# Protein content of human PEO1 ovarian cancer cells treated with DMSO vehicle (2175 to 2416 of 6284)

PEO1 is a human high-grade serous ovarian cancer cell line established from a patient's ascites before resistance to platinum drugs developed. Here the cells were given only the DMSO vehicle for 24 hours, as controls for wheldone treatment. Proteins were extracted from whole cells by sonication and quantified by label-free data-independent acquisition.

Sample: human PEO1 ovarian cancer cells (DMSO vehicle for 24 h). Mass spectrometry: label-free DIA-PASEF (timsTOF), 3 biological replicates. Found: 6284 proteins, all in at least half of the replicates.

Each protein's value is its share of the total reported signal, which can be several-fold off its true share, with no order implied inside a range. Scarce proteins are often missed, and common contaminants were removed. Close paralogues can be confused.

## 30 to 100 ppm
AACS – Acetoacetyl-CoA synthetase
AARS2 – Alanine--tRNA ligase, mitochondrial
ABHD11 – sn-1-specific diacylglycerol lipase ABHD11
ACP2 – Lysosomal acid phosphatase
ACY1 – Aminoacylase-1
ADIRF – Adipogenesis regulatory factor
AHSA1 – Activator of 90 kDa heat shock protein ATPase homolog 1
AIFM2 – Ferroptosis suppressor protein 1
AIMP1 – Aminoacyl tRNA synthase complex-interacting multifunctional protein 1
AMOTL2 – Angiomotin-like protein 2
ANP32E – Acidic leucine-rich nuclear phosphoprotein 32 family member E
ANXA4 – Annexin A4
AP3D1 – AP-3 complex subunit delta-1
APH1A – Gamma-secretase subunit APH-1A
ARF5 – ADP-ribosylation factor 5
ARMCX1 – Armadillo repeat-containing X-linked protein 1
ATF1 – Cyclic AMP-dependent transcription factor ATF-1
ATOX1 – Copper transport protein ATOX1
ATRX – Transcriptional regulator ATRX
AXL – Tyrosine-protein kinase receptor UFO
BAZ1A – Bromodomain adjacent to zinc finger domain protein 1A
BRD1 – Bromodomain-containing protein 1
BRPF1 – Peregrin
CAND1 – Cullin-associated NEDD8-dissociated protein 1
CAPN5 – Calpain-5
CAPZA2 – F-actin-capping protein subunit alpha-2
CASK – Peripheral plasma membrane protein CASK
CAVIN3 – Caveolae-associated protein 3
CCDC9 – Coiled-coil domain-containing protein 9
CCDC90B – Coiled-coil domain-containing protein 90B, mitochondrial
CCNK – Cyclin-K
CD276 – CD276 antigen
CDH1 – Cadherin-1
CDH2 – Cadherin-2
CERS6 – Ceramide synthase 6
CFL2 – Cofilin-2
CHAF1A – Chromatin assembly factor 1 subunit A
CHORDC1 – Cysteine and histidine-rich domain-containing protein 1
CHRAC1 – Chromatin accessibility complex protein 1
CIAO1 – Probable cytosolic iron-sulfur protein assembly protein CIAO1
CLIC4 – Chloride intracellular channel protein 4
COA7 – Cytochrome c oxidase assembly factor 7
COQ3 – Ubiquinone biosynthesis O-methyltransferase, mitochondrial
CPSF1 – Cleavage and polyadenylation specificity factor subunit 1
CTSC – Dipeptidyl peptidase 1
DBNL – Drebrin-like protein
DDAH1 – N(G),N(G)-dimethylarginine dimethylaminohydrolase 1
DDX31 – ATP-dependent DNA helicase DDX31
DDX41 – Probable ATP-dependent RNA helicase DDX41
DDX42 – ATP-dependent RNA helicase DDX42
DECR2 – Peroxisomal 2,4-dienoyl-CoA reductase [(3E)-enoyl-CoA-producing]
DEF6 – Differentially expressed in FDCP 6 homolog
DHRS1 – Dehydrogenase/reductase SDR family member 1
DIAPH3 – Protein diaphanous homolog 3
DIDO1 – Death-inducer obliterator 1
DNAJC1 – DnaJ homolog subfamily C member 1
DNAJC10 – DnaJ homolog subfamily C member 10
DPF2 – Zinc finger protein ubi-d4
DPP3 – Dipeptidyl peptidase 3
DPYSL2 – Dihydropyrimidinase-related protein 2
ECI2 – Enoyl-CoA delta isomerase 2
EEA1 – Early endosome antigen 1
EIF3C – Eukaryotic translation initiation factor 3 subunit C
EIF4E – Eukaryotic translation initiation factor 4E
ELMOD2 – ELMO domain-containing protein 2
EPB41L2 – Band 4.1-like protein 2
EVPL – Envoplakin
EXOSC9 – Exosome complex component RRP45
FAHD2A – Oxaloacetate tautomerase FAHD2A, mitochondrial
FAM50A – Protein FAM50A
FAM98B – Protein FAM98B
FDX1 – Adrenodoxin, mitochondrial
FNBP4 – Formin-binding protein 4
FZD2 – Frizzled-2
GART – Trifunctional purine biosynthetic protein adenosine-3
GATAD2B – Transcriptional repressor p66-beta
GCDH – Glutaryl-CoA dehydrogenase, mitochondrial
GEMIN5 – Gem-associated protein 5
GFPT1 – Glutamine--fructose-6-phosphate aminotransferase [isomerizing] 1
GHITM – Growth hormone-inducible transmembrane protein
GK – Glycerol kinase
GLB1 – Beta-galactosidase
GLIPR2 – Golgi-associated plant pathogenesis-related protein 1
GNB4 – Guanine nucleotide-binding protein subunit beta-4
GOLT1B – Vesicle transport protein GOT1B
GPAA1 – GPI-anchor transamidase component GPAA1
GPAT3 – Glycerol-3-phosphate acyltransferase 3
GPX1 – Glutathione peroxidase 1
GRB2 – Growth factor receptor-bound protein 2
HCFC1 – Host cell factor 1
HELLS – Lymphoid-specific helicase
HERC2 – E3 ubiquitin-protein ligase HERC2
HIBADH – 3-hydroxyisobutyrate dehydrogenase, mitochondrial
HSPA4 – Heat shock 70 kDa protein 4
HSPA6 – Heat shock 70 kDa protein 6
IARS1 – Isoleucine--tRNA ligase, cytoplasmic
IL18 – Interleukin-18
ILK – Scaffold protein ILK
INPP5K – Inositol polyphosphate 5-phosphatase K
INTS3 – Integrator complex subunit 3
INTS9 – Integrator complex subunit 9
IPO4 – Importin-4
IREB2 – Iron-responsive element-binding protein 2
ISCA1 – Iron-sulfur cluster assembly 1 homolog, mitochondrial
ISOC2 – Isochorismatase domain-containing protein 2
IWS1 – Protein IWS1 homolog
KDM2A – Lysine-specific demethylase 2A
KIF2A – Kinesin-like protein KIF2A
KNL1 – Outer kinetochore KNL1 complex subunit KNL1
L1CAM – Neural cell adhesion molecule L1
LIMA1 – LIM domain and actin-binding protein 1
LMBR1 – Limb region 1 protein homolog
LRRC47 – Leucine-rich repeat-containing protein 47
LRRC8D – Volume-regulated anion channel subunit LRRC8D
LSM14B – Protein LSM14 homolog B
LSM3 – U6 snRNA-associated Sm-like protein LSm3
LSM4 – U6 snRNA-associated Sm-like protein LSm4
MACF1 – Microtubule-actin cross-linking factor 1, isoforms 1/2/3/4/5
MACO1 – Macoilin
MAN1B1 – Endoplasmic reticulum mannosyl-oligosaccharide 1,2-alpha-mannosidase
MAP7 – Ensconsin
MCM5 – DNA replication licensing factor MCM5
MCM6 – DNA replication licensing factor MCM6
MMUT – Methylmalonyl-CoA mutase, mitochondrial
MRM3 – rRNA methyltransferase 3, mitochondrial
MRPL18 – Large ribosomal subunit protein uL18m
MRPL20 – Large ribosomal subunit protein bL20m
MRPL40 – Large ribosomal subunit protein mL40
MRPS6 – Small ribosomal subunit protein bS6m
MTMR12 – Myotubularin-related protein 12
MUL1 – Mitochondrial ubiquitin ligase activator of NFKB 1
MYH14 – Myosin-14
MYO1E – Unconventional myosin-Ie
MYO5C – Unconventional myosin-Vc
NAA10 – N-alpha-acetyltransferase 10
NAA50 – N-alpha-acetyltransferase 50
NAE1 – NEDD8-activating enzyme E1 regulatory subunit
NAMPT – Nicotinamide phosphoribosyltransferase
NAP1L4 – Nucleosome assembly protein 1-like 4
NAPG – Gamma-soluble NSF attachment protein
NCAPD2 – Condensin complex subunit 1
NCBP2AS2 – Protein NCBP2AS2
NDUFAF7 – Protein arginine methyltransferase NDUFAF7, mitochondrial
NEMF – Ribosome quality control complex subunit NEMF
NKRF – NF-kappa-B-repressing factor
NSMCE4A – Non-structural maintenance of chromosomes element 4 homolog A
NSUN5 – 28S rRNA (cytosine-C(5))-methyltransferase
NT5C3A – Cytosolic 5'-nucleotidase 3A
NTMT1 – N-terminal Xaa-Pro-Lys N-methyltransferase 1
NUDT16 – U8 snoRNA-decapping enzyme
NUP54 – Nucleoporin p54
NUP85 – Nuclear pore complex protein Nup85
OTUB1 – Ubiquitin thioesterase OTUB1
P3H4 – Endoplasmic reticulum protein SC65
PAK1IP1 – p21-activated protein kinase-interacting protein 1
PARD6B – Partitioning defective 6 homolog beta
PBRM1 – Protein polybromo-1
PC – Pyruvate carboxylase, mitochondrial
PCBD1 – Pterin-4-alpha-carbinolamine dehydratase
PDE12 – 2',5'-phosphodiesterase 12
PDPR – Pyruvate dehydrogenase phosphatase regulatory subunit, mitochondrial
PDXK – Pyridoxal kinase
PEX14 – Peroxisomal membrane protein PEX14
PFDN2 – Prefoldin subunit 2
PFDN5 – Prefoldin subunit 5
PFDN6 – Prefoldin subunit 6
PHC2 – Polyhomeotic-like protein 2
PHC3 – Polyhomeotic-like protein 3
PHF6 – PHD finger protein 6
PIGT – GPI-anchor transamidase component PIGT
PIK3C2A – Phosphatidylinositol 4-phosphate 3-kinase C2 domain-containing subunit alpha
PLK1 – Serine/threonine-protein kinase PLK1
POLR1C – DNA-directed RNA polymerases I and III subunit RPAC1
POLR2H – DNA-directed RNA polymerases I, II, and III subunit RPABC3
PPL – Periplakin
PPP1CB – Serine/threonine-protein phosphatase PP1-beta catalytic subunit
PPP1R10 – Serine/threonine-protein phosphatase 1 regulatory subunit 10
PPP2R5C – Serine/threonine-protein phosphatase 2A 56 kDa regulatory subunit gamma isoform
PPP6C – Serine/threonine-protein phosphatase 6 catalytic subunit
PREB – Guanine nucleotide-exchange factor SEC12
PRKACA – cAMP-dependent protein kinase catalytic subunit alpha
PRKRA – Interferon-inducible double-stranded RNA-dependent protein kinase activator A
PRP4K – Serine/threonine-protein kinase PRP4 homolog
PSMC4 – 26S proteasome regulatory subunit 6B
PSMD12 – 26S proteasome non-ATPase regulatory subunit 12
PSME1 – Proteasome activator complex subunit 1
PTPN1 – Tyrosine-protein phosphatase non-receptor type 1
PTPRF – Receptor-type tyrosine-protein phosphatase F
PWWP2A – PWWP domain-containing protein 2A
QARS1 – Glutamine--tRNA ligase
RAB23 – Ras-related protein Rab-23
RABAC1 – Prenylated Rab acceptor protein 1
RABL3 – Rab-like protein 3
RCOR1 – REST corepressor 1
RIOX1 – Ribosomal oxygenase 1
RNF2 – E3 ubiquitin-protein ligase RING2
ROCK2 – Rho-associated protein kinase 2
RPP38 – Ribonuclease P protein subunit p38
SARS1 – Serine--tRNA ligase, cytoplasmic
SCAMP1 – Secretory carrier-associated membrane protein 1
SDAD1 – Protein SDA1 homolog
SEC11C – Signal peptidase complex catalytic subunit SEC11C
SLC30A9 – Proton-coupled zinc antiporter SLC30A9, mitochondrial
SLC39A10 – Zinc transporter ZIP10
SMPD2 – Sphingomyelin phosphodiesterase 2
SNAP91 – Clathrin coat assembly protein AP180
SNIP1 – Smad nuclear-interacting protein 1
SPINT1 – Kunitz-type protease inhibitor 1
SQLE – Squalene monooxygenase
SRFBP1 – Serum response factor-binding protein 1
SRRM1 – Serine/arginine repetitive matrix protein 1
SUN2 – SUN domain-containing protein 2
SUPT5H – Transcription elongation factor SPT5
TBL1XR1 – F-box-like/WD repeat-containing protein TBL1XR1
TMEM209 – Transmembrane protein 209
TMEM214 – Transmembrane protein 214
TMEM38A – Trimeric intracellular cation channel type A
TMEM41B – Transmembrane protein 41B
TMUB1 – Transmembrane and ubiquitin-like domain-containing protein 1
TNFAIP2 – Tumor necrosis factor alpha-induced protein 2
TOX4 – TOX high mobility group box family member 4
TTN – Titin
TUT7 – Terminal uridylyltransferase 7
TXNRD2 – Thioredoxin reductase 2, mitochondrial
UBP1 – Upstream-binding protein 1
UQCR11 – Cytochrome b-c1 complex subunit 10
USP36 – Ubiquitin carboxyl-terminal hydrolase 36
USP8 – Ubiquitin carboxyl-terminal hydrolase 8
VARS2 – Valine--tRNA ligase, mitochondrial
VMA12 – Vacuolar ATPase assembly protein VMA12
VPS13C – Intermembrane lipid transfer protein VPS13C
WDR82 – WD repeat-containing protein 82
XPNPEP1 – Xaa-Pro aminopeptidase 1
YES1 – Tyrosine-protein kinase Yes
YIPF6 – Protein YIPF6
YKT6 – Synaptobrevin homolog YKT6
ZC3H18 – Zinc finger CCCH domain-containing protein 18
ZFP91 – E3 ubiquitin-protein ligase ZFP91
ZFR – Zinc finger RNA-binding protein
ZNF384 – Zinc finger protein 384
ZNF609 – Zinc finger protein 609
ZNF66 – Zinc finger protein 66